## Polypyrimidine tract-binding protein 2b (ptbp2b) in Danio rerio

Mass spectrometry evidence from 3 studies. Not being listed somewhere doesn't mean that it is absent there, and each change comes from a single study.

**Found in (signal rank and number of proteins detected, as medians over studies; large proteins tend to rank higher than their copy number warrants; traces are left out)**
- PAC2 cells | rank 2600 of 6400 (1 study)
- atrium | rank 2800 of 5300 (1 study)
- ventricle | rank 2800 of 5000 (1 study)
- larval trunk | rank 3900 of 5700 (1 study)